Danio rerio Abl interactor 2b isoform X2 (abi2b) [A0A8M2BD18]

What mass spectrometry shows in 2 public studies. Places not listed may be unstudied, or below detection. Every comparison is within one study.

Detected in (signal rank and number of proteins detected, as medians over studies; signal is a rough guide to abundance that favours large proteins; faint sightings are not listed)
  PAC2 cells: rank 1900 of 6400 (1 study)

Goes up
  day 28 (late stationary phase) vs day 4 (early exponential phase), in zebrafish PAC2 embryonic cell line cultured cells: 1.5-fold (n=3)
  day 18 (early stationary phase) vs day 7 (mid-exponential phase), in zebrafish PAC2 embryonic cell line cultured cells: 1.7-fold (n=3)

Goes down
  bbs1 knockout vs wild type, in whole eyes of adult zebrafish: quantified only in wild type (n=4)